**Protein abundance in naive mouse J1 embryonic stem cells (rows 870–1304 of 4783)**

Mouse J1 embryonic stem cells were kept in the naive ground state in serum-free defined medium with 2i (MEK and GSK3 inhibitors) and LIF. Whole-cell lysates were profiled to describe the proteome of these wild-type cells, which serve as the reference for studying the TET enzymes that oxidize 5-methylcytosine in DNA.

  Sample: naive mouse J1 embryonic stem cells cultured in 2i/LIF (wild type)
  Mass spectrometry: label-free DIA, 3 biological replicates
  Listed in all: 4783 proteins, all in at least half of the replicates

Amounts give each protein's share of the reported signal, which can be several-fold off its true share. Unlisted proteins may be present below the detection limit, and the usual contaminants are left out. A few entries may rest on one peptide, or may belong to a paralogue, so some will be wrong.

rank,symbol,protein name,abundance (%)
870,Prdx4,Peroxiredoxin-4,0.015
871,Gtf2i,General transcription factor II-I,0.015
872,Bsg,Basigin,0.015
873,Ik,Protein Red,0.015
874,Tpp2,Tripeptidyl-peptidase 2,0.015
875,Pcnp,PEST proteolytic signal-containing nuclear protein,0.015
876,Mroh3,Maestro heat-like repeat family member 3,0.015
877,Ppm1g,Protein phosphatase 1G,0.015
878,Polr2a,DNA-directed RNA polymerase II subunit RPB1,0.015
879,Uqcrfs1,"Cytochrome b-c1 complex subunit Rieske, mitochondrial",0.015
880,Pin1,Peptidyl-prolyl cis-trans isomerase NIMA-interacting 1,0.015
881,Tcerg1,Transcription elongation regulator 1,0.015
882,Dnttip2,Deoxynucleotidyltransferase terminal-interacting protein 2,0.015
883,Znf706,Zinc finger protein 706,0.015
884,Eloc,Elongin-C,0.015
885,Smarca5,SWI/SNF-related matrix-associated actin-dependent regulator of chromatin subfamily A member 5,0.015
886,Hnrnpll,Heterogeneous nuclear ribonucleoprotein L-like,0.015
887,Heatr1,HEAT repeat-containing protein 1,0.015
888,Farsa,Phenylalanine--tRNA ligase alpha subunit,0.015
889,Mta2,Metastasis-associated protein MTA2,0.015
890,Ranbp3,Ran-binding protein 3,0.015
891,Nqo1,NAD(P)H dehydrogenase [quinone] 1,0.015
892,Impa1,Inositol monophosphatase 1,0.015
893,Pin4,Peptidyl-prolyl cis-trans isomerase NIMA-interacting 4,0.015
894,Ppp1ca,Serine/threonine-protein phosphatase PP1-alpha catalytic subunit,0.015
895,Eif4enif1,Eukaryotic translation initiation factor 4E transporter,0.015
896,Heatr9,Protein HEATR9,0.015
897,Gtpbp4,GTP-binding protein 4,0.015
898,Msn,Moesin,0.015
899,Gldc,"Glycine dehydrogenase (decarboxylating), mitochondrial",0.015
900,Cops2,COP9 signalosome complex subunit 2,0.015
901,Pym1,Partner of Y14 and mago,0.015
902,Ddost,Dolichyl-diphosphooligosaccharide--protein glycosyltransferase 48 kDa subunit,0.015
903,Eif1a,Eukaryotic translation initiation factor 1A,0.015
904,Smc1a,Structural maintenance of chromosomes protein 1A,0.014
905,Pbdc1,Protein PBDC1,0.014
906,Ddx42,ATP-dependent RNA helicase DDX42,0.014
907,Puf60,Poly(U)-binding-splicing factor PUF60,0.014
908,Sgta,Small glutamine-rich tetratricopeptide repeat-containing protein alpha,0.014
909,Sptbn1,"Spectrin beta chain, non-erythrocytic 1",0.014
910,Sin3a,Paired amphipathic helix protein Sin3a,0.014
911,Vars1,Valine--tRNA ligase,0.014
912,Arf1,ADP-ribosylation factor 1,0.014
913,Gspt1,Eukaryotic peptide chain release factor GTP-binding subunit ERF3A,0.014
914,Ddx19a,ATP-dependent RNA helicase DDX19A,0.014
915,Cox6b1,Cytochrome c oxidase subunit 6B1,0.014
916,Ube2m,NEDD8-conjugating enzyme Ubc12,0.014
917,Stmn1,Stathmin,0.014
918,Hadha,"Trifunctional enzyme subunit alpha, mitochondrial",0.014
919,Thumpd1,THUMP domain-containing protein 1,0.014
920,Cad,Multifunctional protein CAD,0.014
921,Pdap1,28 kDa heat- and acid-stable phosphoprotein,0.014
922,Cox7a2,"Cytochrome c oxidase subunit 7A2, mitochondrial",0.014
923,Hadh,"Hydroxyacyl-coenzyme A dehydrogenase, mitochondrial",0.014
924,Eif3k,Eukaryotic translation initiation factor 3 subunit K,0.014
925,Psrc1,Proline/serine-rich coiled-coil protein 1,0.014
926,Smc2,Structural maintenance of chromosomes protein 2,0.014
927,Lactb2,Endoribonuclease LACTB2,0.014
928,Cdc37,Hsp90 co-chaperone Cdc37,0.014
929,Bzw2,eIF5-mimic protein 1,0.014
930,Aifm1,"Apoptosis-inducing factor 1, mitochondrial",0.014
931,Tubb3,Tubulin beta-3 chain,0.014
932,Glrx,Glutaredoxin-1,0.014
933,Uchl3,Ubiquitin carboxyl-terminal hydrolase isozyme L3,0.014
934,Thrap3,Thyroid hormone receptor-associated protein 3,0.014
935,Immt,MICOS complex subunit Mic60,0.014
936,Gcn1,Stalled ribosome sensor GCN1,0.014
937,Psmb2,Proteasome subunit beta type-2,0.014
938,Pgrmc1,Membrane-associated progesterone receptor component 1,0.014
939,Pes1,Pescadillo homolog,0.014
940,Psmb7,Proteasome subunit beta type-7,0.014
941,Napa,Alpha-soluble NSF attachment protein,0.014
942,Tubb6,Tubulin beta-6 chain,0.014
943,Numa1,Nuclear mitotic apparatus protein 1,0.014
944,Trip12,E3 ubiquitin-protein ligase TRIP12,0.014
945,Wdr1,WD repeat-containing protein 1,0.014
946,Rtcb,RNA-splicing ligase RtcB homolog,0.014
947,Sox2,SRY (sex determining region Y)-box 2,0.014
948,Cept1,Choline/ethanolaminephosphotransferase 1,0.013
949,Xpo1,Exportin-1,0.013
950,Polr2e,"DNA-directed RNA polymerases I, II, and III subunit RPABC1",0.013
951,Csnk2a1,Casein kinase II subunit alpha,0.013
952,Cdc42,Cell division control protein 42 homolog,0.013
953,Stat2,Signal transducer and activator of transcription 2,0.013
954,Smc4,Structural maintenance of chromosomes protein 4,0.013
955,Tfrc,Transferrin receptor protein 1,0.013
956,Psmb5,Proteasome subunit beta type-5,0.013
957,Pqbp1,Polyglutamine-binding protein 1,0.013
958,Drg1,Developmentally-regulated GTP-binding protein 1,0.013
959,Glyr1,Cytokine-like nuclear factor N-PAC,0.013
960,Rrm1,Ribonucleoside-diphosphate reductase large subunit,0.013
961,Snrpc,U1 small nuclear ribonucleoprotein C,0.013
962,Polr1h,DNA-directed RNA polymerase I subunit RPA12,0.013
963,Gpd2,"Glycerol-3-phosphate dehydrogenase, mitochondrial",0.013
964,Gtf2f2,General transcription factor IIF subunit 2,0.013
965,Atp6v0d1,V-type proton ATPase subunit d 1,0.013
966,Usp9x,Ubiquitin carboxyl-terminal hydrolase 9X,0.013
967,Dynlrb1,Dynein light chain roadblock-type 1,0.013
968,Lamp1,Lysosome-associated membrane glycoprotein 1,0.013
969,Hexb,Beta-hexosaminidase subunit beta,0.013
970,Tecr,Very-long-chain enoyl-CoA reductase,0.013
971,Galk1,Galactokinase,0.013
972,Rcc1,Regulator of chromosome condensation,0.013
973,Mtpap,"Poly(A) RNA polymerase, mitochondrial",0.013
974,Eif4g2,Eukaryotic translation initiation factor 4 gamma 2,0.013
975,Ap2m1,AP-2 complex subunit mu,0.013
976,Brix1,Ribosome biogenesis protein BRX1 homolog,0.013
977,Ndufab1,"Acyl carrier protein, mitochondrial",0.013
978,Psph,Phosphoserine phosphatase,0.013
979,Ccar1,Cell division cycle and apoptosis regulator protein 1,0.013
980,Snrpb2,U2 small nuclear ribonucleoprotein B'',0.013
981,Acot9,"Acyl-coenzyme A thioesterase 9, mitochondrial",0.013
982,Gclm,Glutamate--cysteine ligase regulatory subunit,0.013
983,Cyc1,"Cytochrome c1, heme protein, mitochondrial",0.013
984,Ube2k,Ubiquitin-conjugating enzyme E2 K,0.013
985,Prrc2c,Protein PRRC2C,0.013
986,Pdcd6ip,Programmed cell death 6-interacting protein,0.013
987,Cdc73,Parafibromin,0.013
988,Atad3a,ATPase family AAA domain-containing protein 3A,0.013
989,Xrcc6,X-ray repair cross-complementing protein 6,0.013
990,Tomm5,Mitochondrial import receptor subunit TOM5 homolog,0.013
991,Cuta,Protein CutA,0.013
992,Hk2,Hexokinase-2,0.013
993,Pycr2,Pyrroline-5-carboxylate reductase 2,0.013
994,Myl12b,Myosin regulatory light chain 12B,0.013
995,Dab2ip,Disabled homolog 2-interacting protein,0.013
996,Rfc2,Replication factor C subunit 2,0.013
997,Cbr1,Carbonyl reductase [NADPH] 1,0.013
998,Vrk1,Serine/threonine-protein kinase VRK1,0.013
999,Umps,Uridine 5'-monophosphate synthase,0.013
1000,Lta4h,Leukotriene A-4 hydrolase,0.013
1001,Prep,Prolyl endopeptidase,0.013
1002,Polr2l,"DNA-directed RNA polymerases I, II, and III subunit RPABC5",0.013
1003,Hk1,Hexokinase-1,0.013
1004,Pola1,DNA polymerase alpha catalytic subunit,0.013
1005,Mtrex,Exosome RNA helicase MTR4,0.012
1006,Uckl1,Uridine-cytidine kinase-like 1,0.012
1007,Pdha1,"Pyruvate dehydrogenase E1 component subunit alpha, somatic form, mitochondrial",0.012
1008,Pafah1b3,Platelet-activating factor acetylhydrolase IB subunit alpha1,0.012
1009,Copz1,Coatomer subunit zeta-1,0.012
1010,Ndufa2,NADH dehydrogenase [ubiquinone] 1 alpha subcomplex subunit 2,0.012
1011,Dld,"Dihydrolipoyl dehydrogenase, mitochondrial",0.012
1012,Slc25a3,Solute carrier family 25 member 3,0.012
1013,S100a11,Protein S100-A11,0.012
1014,Ppp1cc,Serine/threonine-protein phosphatase PP1-gamma catalytic subunit,0.012
1015,Rrp1,Ribosomal RNA processing protein 1 homolog A,0.012
1016,Ppat,Amidophosphoribosyltransferase,0.012
1017,Snw1,SNW domain-containing protein 1,0.012
1018,Eif5,Eukaryotic translation initiation factor 5,0.012
1019,Nxf1,Nuclear RNA export factor 1,0.012
1020,Cd81,CD81 antigen,0.012
1021,Arglu1,Arginine and glutamate-rich protein 1,0.012
1022,Septin11,Septin-11,0.012
1023,Larp4,La-related protein 4,0.012
1024,Ndufb11,"NADH dehydrogenase [ubiquinone] 1 beta subcomplex subunit 11, mitochondrial",0.012
1025,Hnrnpa0,Heterogeneous nuclear ribonucleoprotein A0,0.012
1026,Nip7,60S ribosome subunit biogenesis protein NIP7 homolog,0.012
1027,Prpf3,U4/U6 small nuclear ribonucleoprotein Prp3,0.012
1028,Bcat1,"Branched-chain-amino-acid aminotransferase, cytosolic",0.012
1029,Crkl,Crk-like protein,0.012
1030,Blvrb,Flavin reductase (NADPH),0.012
1031,Tra2a,Transformer-2 protein homolog alpha,0.012
1032,Prim2,DNA primase large subunit,0.012
1033,Ddx23,Probable ATP-dependent RNA helicase DDX23,0.012
1034,Lyar,Cell growth-regulating nucleolar protein,0.012
1035,Ark2n,Arkadia (RNF111) N-terminal like PKA signaling regulator 2N,0.012
1036,Lsm8,U6 snRNA-associated Sm-like protein LSm8,0.012
1037,Lonp1,"Lon protease homolog, mitochondrial",0.012
1038,Cse1l,Exportin-2,0.012
1039,Dnmt3b,DNA (cytosine-5)-methyltransferase 3B,0.012
1040,Cth,Cystathionine gamma-lyase,0.012
1041,Dnajc9,DnaJ homolog subfamily C member 9,0.012
1042,Btf3l4,Transcription factor BTF3 homolog 4,0.012
1043,Huwe1,E3 ubiquitin-protein ligase HUWE1,0.012
1044,Eif2b1,Translation initiation factor eIF2B subunit alpha,0.012
1045,Hnrnpdl,Heterogeneous nuclear ribonucleoprotein D-like,0.012
1046,Acat2,"Acetyl-CoA acetyltransferase, cytosolic",0.012
1047,Epb41l2,Epb4.1l2 protein,0.012
1048,Sephs1,"Selenide, water dikinase 1",0.012
1049,Tomm70,Mitochondrial import receptor subunit TOM70,0.012
1050,Copb2,Coatomer subunit beta',0.012
1051,Nob1,RNA-binding protein NOB1,0.012
1052,Hint1,Adenosine 5'-monophosphoramidase HINT1,0.012
1053,Otub1,Ubiquitin thioesterase OTUB1,0.012
1054,Psmb3,Proteasome subunit beta type-3,0.012
1055,Ppp2r2a,Serine/threonine-protein phosphatase 2A 55 kDa regulatory subunit B alpha isoform,0.012
1056,Nfatc2ip,NFATC2-interacting protein,0.012
1057,Adsl,Adenylosuccinate lyase,0.012
1058,Gpx1,Glutathione peroxidase 1,0.012
1059,Marcks,Myristoylated alanine-rich C-kinase substrate,0.012
1060,Sf3b5,Splicing factor 3B subunit 5,0.012
1061,Cbr3,Carbonyl reductase [NADPH] 3,0.012
1062,Nup54,Nuclear pore complex protein Nup54,0.012
1063,Pdss1,All trans-polyprenyl-diphosphate synthase PDSS1,0.012
1064,Apoo,MICOS complex subunit Mic26,0.012
1065,Bag3,BAG family molecular chaperone regulator 3,0.012
1066,Smc3,Structural maintenance of chromosomes protein 3,0.012
1067,Fignl1,Fidgetin-like protein 1,0.012
1068,Eif6,Eukaryotic translation initiation factor 6,0.012
1069,Wdr82,WD repeat-containing protein 82,0.012
1070,Sub1,Activated RNA polymerase II transcriptional coactivator p15,0.012
1071,Mtpn,Myotrophin,0.012
1072,Hsd17b4,Peroxisomal multifunctional enzyme type 2,0.012
1073,Aldoc,Fructose-bisphosphate aldolase C,0.012
1074,Tsc22d1,TSC22 domain family protein 1,0.011
1075,Mvd,Diphosphomevalonate decarboxylase,0.011
1076,Prpf8,Pre-mRNA-processing-splicing factor 8,0.011
1077,Gk,Glycerol kinase,0.011
1078,Cd63,CD63 antigen,0.011
1079,Rsu1,Ras suppressor protein 1,0.011
1080,Gfm1,"Elongation factor G, mitochondrial",0.011
1081,Mrfap1,MORF4 family-associated protein 1,0.011
1082,Eny2,Transcription and mRNA export factor ENY2,0.011
1083,Pno1,RNA-binding protein PNO1,0.011
1084,Polr2b,DNA-directed RNA polymerase II subunit RPB2,0.011
1085,Ttn,Titin,0.011
1086,Ppa2,"Inorganic pyrophosphatase 2, mitochondrial",0.011
1087,Ppp2ca,Serine/threonine-protein phosphatase 2A catalytic subunit alpha isoform,0.011
1088,Pfkp,"ATP-dependent 6-phosphofructokinase, platelet type",0.011
1089,Sar1a,small monomeric GTPase,0.011
1090,Snx12,Sorting nexin 12,0.011
1091,Rbpms2,RNA-binding protein with multiple splicing 2,0.011
1092,Nup50,Nuclear pore complex protein Nup50,0.011
1093,Dlat,"Dihydrolipoyllysine-residue acetyltransferase component of pyruvate dehydrogenase complex, mitochondrial",0.011
1094,Rcn1,Reticulocalbin-1,0.011
1095,Ftsj3,pre-rRNA 2'-O-ribose RNA methyltransferase FTSJ3,0.011
1096,Srrm2,Serine/arginine repetitive matrix protein 2,0.011
1097,Sall4,Sal-like protein 4,0.011
1098,Enoph1,Enolase-phosphatase E1,0.011
1099,Enah,Protein enabled homolog,0.011
1100,Cyrib,CYFIP-related Rac1 interactor B,0.011
1101,Dmxl1,DmX-like protein 1,0.011
1102,Dnmt1,DNA (cytosine-5)-methyltransferase 1,0.011
1103,Prpf4,U4/U6 small nuclear ribonucleoprotein Prp4,0.011
1104,Hmgcs1,"Hydroxymethylglutaryl-CoA synthase, cytoplasmic",0.011
1105,Grn,Progranulin,0.011
1106,Rpl7l1,Large ribosomal subunit protein uL30-like 1,0.011
1107,Npm3,Nucleoplasmin-3,0.011
1108,Rnmt,mRNA cap guanine-N(7) methyltransferase,0.011
1109,Raver1,Ribonucleoprotein PTB-binding 1,0.011
1110,Lsm6,U6 snRNA-associated Sm-like protein LSm6,0.011
1111,Prmt1,Protein arginine N-methyltransferase 1,0.011
1112,Mak16,Protein MAK16 homolog,0.011
1113,Aatf,Protein AATF,0.011
1114,Mpp7,MAGUK p55 subfamily member 7,0.011
1115,Pycard,Apoptosis-associated speck-like protein containing a CARD,0.011
1116,Rbm12,RNA-binding protein 12,0.011
1117,Drap1,Dr1-associated corepressor,0.011
1118,Lrrc40,Leucine-rich repeat-containing protein 40,0.011
1119,Luc7l3,Luc7-like protein 3,0.011
1120,Lrrc47,Leucine-rich repeat-containing protein 47,0.011
1121,Zpr1,Zinc finger protein ZPR1,0.011
1122,Uhrf1,E3 ubiquitin-protein ligase UHRF1,0.011
1123,Mphosph10,U3 small nucleolar ribonucleoprotein protein MPP10,0.011
1124,Serpinb6,Serpin B6,0.011
1125,Baz1b,Tyrosine-protein kinase BAZ1B,0.011
1126,Gps1,COP9 signalosome complex subunit 1,0.011
1127,Timm9,Mitochondrial import inner membrane translocase subunit Tim9,0.011
1128,Cdk2,Cyclin-dependent kinase 2,0.011
1129,Actr2,Actin-related protein 2,0.011
1130,Mesd,LRP chaperone MESD,0.011
1131,Sucla2,"Succinate--CoA ligase [ADP-forming] subunit beta, mitochondrial",0.011
1132,Ndufb4,NADH dehydrogenase [ubiquinone] 1 beta subcomplex subunit 4,0.011
1133,Cit,Citron Rho-interacting kinase,0.011
1134,Nans,N-acetylneuraminate-9-phosphate synthase,0.011
1135,Krr1,KRR1 small subunit processome component homolog,0.011
1136,Tjp2,Tight junction protein 2,0.011
1137,Ash2l,Set1/Ash2 histone methyltransferase complex subunit ASH2,0.011
1138,Nfu1,"NFU1 iron-sulfur cluster scaffold homolog, mitochondrial",0.011
1139,Dnpep,Aspartyl aminopeptidase,0.011
1140,Ubxn1,UBX domain-containing protein 1,0.011
1141,Pola2,DNA polymerase alpha subunit B,0.011
1142,Gnb1,Guanine nucleotide-binding protein G(I)/G(S)/G(T) subunit beta-1,0.011
1143,Csrp2,Cysteine and glycine-rich protein 2,0.011
1144,Actl6a,Actin-like protein 6A,0.011
1145,Ahctf1,Protein ELYS,0.011
1146,Fkbp8,Peptidyl-prolyl cis-trans isomerase FKBP8,0.011
1147,Atp5f1d,"ATP synthase F(1) complex subunit delta, mitochondrial",0.011
1148,Erh,Enhancer of rudimentary homolog,0.011
1149,Eif1,Eukaryotic translation initiation factor 1,0.011
1150,Tial1,Nucleolysin TIAR,0.01
1151,Cd9,CD9 antigen,0.01
1152,Cisd1,CDGSH iron-sulfur domain-containing protein 1,0.01
1153,Lman1,Protein ERGIC-53,0.01
1154,Sec31a,Protein transport protein Sec31A,0.01
1155,Sfn,14-3-3 protein sigma,0.01
1156,Cox7c,"Cytochrome c oxidase subunit 7C, mitochondrial",0.01
1157,Bpnt1,"3'(2'),5'-bisphosphate nucleotidase 1",0.01
1158,Vbp1,Prefoldin subunit 3,0.01
1159,Ppih,Peptidyl-prolyl cis-trans isomerase H,0.01
1160,Scpep1,Retinoid-inducible serine carboxypeptidase,0.01
1161,Fbh1,F-box DNA helicase 1,0.01
1162,Tcof1,Treacle protein,0.01
1163,Pi4ka,Phosphatidylinositol 4-kinase alpha,0.01
1164,Rab2a,Ras-related protein Rab-2A,0.01
1165,Cops8,COP9 signalosome complex subunit 8,0.01
1166,Stx12,Syntaxin-12,0.01
1167,Atp1a3,Sodium/potassium-transporting ATPase subunit alpha-3,0.01
1168,Mdn1,Midasin,0.01
1169,Ndufb10,NADH dehydrogenase [ubiquinone] 1 beta subcomplex subunit 10,0.01
1170,Ifitm2,Interferon-induced transmembrane protein 2,0.01
1171,Coa3,"Cytochrome c oxidase assembly factor 3 homolog, mitochondrial",0.01
1172,Nup62,Nuclear pore glycoprotein p62,0.01
1173,Hspa14,Heat shock 70 kDa protein 14,0.01
1174,Lrpap1,Alpha-2-macroglobulin receptor-associated protein,0.01
1175,Nat10,RNA cytidine acetyltransferase,0.01
1176,Mta1,Metastasis associated 1,0.01
1177,Clpp,"ATP-dependent Clp protease proteolytic subunit, mitochondrial",0.01
1178,Prps1,Ribose-phosphate pyrophosphokinase 1,0.01
1179,Slc7a1,High affinity cationic amino acid transporter 1,0.01
1180,Ndufa7,NADH dehydrogenase [ubiquinone] 1 alpha subcomplex subunit 7,0.01
1181,Tma7,Translation machinery-associated protein 7,0.01
1182,Oat,"Ornithine aminotransferase, mitochondrial",0.01
1183,Idh3a,"Isocitrate dehydrogenase [NAD] subunit alpha, mitochondrial",0.01
1184,Arf5,ADP-ribosylation factor 5,0.01
1185,Zc3h11a,Zinc finger CCCH domain-containing protein 11A,0.01
1186,Gcsh,"Glycine cleavage system H protein, mitochondrial",0.01
1187,Ndufc2,NADH dehydrogenase [ubiquinone] 1 subunit C2,0.01
1188,Pds5a,Sister chromatid cohesion protein PDS5 homolog A,0.01
1189,Cmpk1,UMP-CMP kinase,0.01
1190,Rad23a,UV excision repair protein RAD23 homolog A,0.01
1191,Utf1,Undifferentiated embryonic cell transcription factor 1,0.01
1192,Rfc5,Replication factor C subunit 5,0.01
1193,Safb2,Scaffold attachment factor B2,0.01
1194,Dpp3,Dipeptidyl peptidase 3,0.01
1195,Ankhd1,Ankyrin repeat and KH domain containing 1,0.01
1196,Cfap44,Cilia- and flagella-associated protein 44,0.01
1197,Eed,Polycomb protein EED,0.01
1198,Nop53,Ribosome biogenesis protein NOP53,0.0099
1199,Lamc1,Laminin subunit gamma-1,0.0099
1200,Wars1,"Tryptophan--tRNA ligase, cytoplasmic",0.0099
1201,Nfyb,Nuclear transcription factor Y subunit beta,0.0099
1202,Pum3,Pumilio homolog 3,0.0099
1203,Ctnnb1,Catenin beta-1,0.0099
1204,Idh3g,"Isocitrate dehydrogenase [NAD] subunit gamma 1, mitochondrial",0.0099
1205,Mrpl45,Large ribosomal subunit protein mL45,0.0099
1206,Arcn1,Coatomer subunit delta,0.0099
1207,Adi1,Acireductone dioxygenase,0.0099
1208,Zc3h15,Zinc finger CCCH domain-containing protein 15,0.0099
1209,Pou5f1,"POU domain, class 5, transcription factor 1",0.0099
1210,Prpsap1,Phosphoribosyl pyrophosphate synthase-associated protein 1,0.0099
1211,Faf1,FAS-associated factor 1,0.0099
1212,Srsf10,Serine/arginine-rich splicing factor 10,0.0099
1213,Fam50a,Protein FAM50A,0.0099
1214,Akap8,A-kinase anchor protein 8,0.0099
1215,Mix23,Protein MIX23,0.0098
1216,Ipo7,Importin-7,0.0098
1217,Ctbp2,C-terminal-binding protein 2,0.0098
1218,Ppp1r12a,Protein phosphatase 1 regulatory subunit 12A,0.0098
1219,Gnpnat1,Glucosamine 6-phosphate N-acetyltransferase,0.0098
1220,Myo1b,Unconventional myosin-Ib,0.0098
1221,Rbm28,RNA-binding protein 28,0.0098
1222,Casp3,Caspase-3,0.0098
1223,M6pr,Cation-dependent mannose-6-phosphate receptor,0.0097
1224,Rcor2,REST corepressor 2,0.0097
1225,Lgals3,Galectin-3,0.0097
1226,Msto1,Protein misato homolog 1,0.0097
1227,Nol11,Nucleolar protein 11,0.0097
1228,Trim71,E3 ubiquitin-protein ligase TRIM71,0.0097
1229,Arpc5,Actin-related protein 2/3 complex subunit 5,0.0097
1230,Mrps23,Small ribosomal subunit protein mS23,0.0096
1231,Ndufs4,"NADH dehydrogenase [ubiquinone] iron-sulfur protein 4, mitochondrial",0.0096
1232,Ptpa,Serine/threonine-protein phosphatase 2A activator,0.0096
1233,Uchl1,Ubiquitin carboxyl-terminal hydrolase isozyme L1,0.0096
1234,Morc2a,ATPase MORC2A,0.0096
1235,Nmt1,Glycylpeptide N-tetradecanoyltransferase 1,0.0096
1236,Iqgap2,Ras GTPase-activating-like protein IQGAP2,0.0096
1237,Ap1b1,AP-1 complex subunit beta-1,0.0096
1238,Trmt112,Multifunctional methyltransferase subunit TRM112-like protein,0.0096
1239,Ubfd1,Ubiquitin domain-containing protein UBFD1,0.0095
1240,G6pdx,Glucose-6-phosphate 1-dehydrogenase X,0.0095
1241,Dctn2,Dynactin subunit 2,0.0095
1242,Psmb4,Proteasome subunit beta type-4,0.0095
1243,Dynll2,"Dynein light chain 2, cytoplasmic",0.0095
1244,Rae1,mRNA export factor,0.0095
1245,Rab6a,Ras-related protein Rab-6A,0.0095
1246,Grpel1,"GrpE protein homolog 1, mitochondrial",0.0095
1247,Atp8b5,Phospholipid-transporting ATPase FetA,0.0095
1248,LRWD1,Leucine-rich repeat and WD repeat-containing protein 1,0.0095
1249,Scfd1,Sec1 family domain-containing protein 1,0.0095
1250,Paxbp1,PAX3- and PAX7-binding protein 1,0.0094
1251,Adk,Adenosine kinase,0.0094
1252,Bin1,Myc box-dependent-interacting protein 1,0.0094
1253,Nif3l1,NIF3-like protein 1,0.0094
1254,Smarcd1,SWI/SNF-related matrix-associated actin-dependent regulator of chromatin subfamily D member 1,0.0094
1255,Ctps1,CTP synthase 1,0.0094
1256,Cstf3,Cleavage stimulation factor subunit 3,0.0094
1257,Chmp2a,Charged multivesicular body protein 2a,0.0093
1258,Rrp15,RRP15-like protein,0.0093
1259,Frg1,Protein FRG1,0.0093
1260,Ndufs1,"NADH-ubiquinone oxidoreductase 75 kDa subunit, mitochondrial",0.0093
1261,Scp2,Sterol carrier protein 2,0.0093
1262,Ubl4a,Ubiquitin-like protein 4A,0.0093
1263,Clybl,"Citramalyl-CoA lyase, mitochondrial",0.0093
1264,Sbds,Ribosome maturation protein SBDS,0.0093
1265,Pspc1,Paraspeckle component 1,0.0093
1266,Bcat2,"Branched-chain-amino-acid aminotransferase, mitochondrial",0.0093
1267,Cnot1,CCR4-NOT transcription complex subunit 1,0.0093
1268,Cops6,COP9 signalosome complex subunit 6,0.0093
1269,Fip1l1,Pre-mRNA 3'-end-processing factor FIP1,0.0093
1270,Colgalt1,Procollagen galactosyltransferase 1,0.0093
1271,Tfg,TFG protein,0.0093
1272,Snrpe,Small nuclear ribonucleoprotein E,0.0093
1273,Nup98,Nuclear pore complex protein Nup98-Nup96,0.0092
1274,Rad21,Double-strand-break repair protein rad21 homolog,0.0092
1275,Gins4,DNA replication complex GINS protein SLD5,0.0092
1276,Utp18,U3 small nucleolar RNA-associated protein 18 homolog,0.0092
1277,Degs1,Sphingolipid delta(4)-desaturase DES1,0.0092
1278,Exosc2,Exosome complex component RRP4,0.0092
1279,Smarce1,SWI/SNF-related matrix-associated actin-dependent regulator of chromatin subfamily E member 1,0.0091
1280,Exosc9,Exosome complex component RRP45,0.0091
1281,Plekhf2,Pleckstrin homology domain-containing family F member 2,0.0091
1282,Dnm1l,Dynamin-1-like protein,0.0091
1283,Cpsf6,Cleavage and polyadenylation specificity factor subunit 6,0.0091
1284,Tln2,Talin 2,0.0091
1285,Atp5pb,"ATP synthase peripheral stalk subunit b, mitochondrial",0.0091
1286,Chchd4,Mitochondrial intermembrane space import and assembly protein 40,0.0091
1287,Utp20,Small subunit processome component 20 homolog,0.0091
1288,Eps15l1,Epidermal growth factor receptor substrate 15-like 1,0.0091
1289,Ppp2r1b,Serine/threonine-protein phosphatase 2A 65 kDa regulatory subunit A beta isoform,0.0091
1290,Ubr7,Putative E3 ubiquitin-protein ligase UBR7,0.0091
1291,Bccip,BRCA2 and CDKN1A-interacting protein,0.0091
1292,Snap23,Synaptosomal-associated protein 23,0.0091
1293,Ralb,Ras-related protein Ral-B,0.009
1294,Tmem256,Transmembrane protein 256,0.009
1295,Plpbp,Pyridoxal phosphate homeostasis protein,0.009
1296,Tbl3,Transducin beta-like protein 3,0.009
1297,Pnp,Purine nucleoside phosphorylase,0.009
1298,Hdlbp,Vigilin,0.009
1299,Paf1,RNA polymerase II-associated factor 1 homolog,0.009
1300,Nup43,Nucleoporin Nup43,0.009
1301,Usp48,Ubiquitin carboxyl-terminal hydrolase 48,0.009
1302,Lima1,LIM domain and actin-binding protein 1,0.009
1303,Ramac,RNA guanine-N7 methyltransferase activating subunit,0.009
1304,Tsfm,"Elongation factor Ts, mitochondrial",0.0089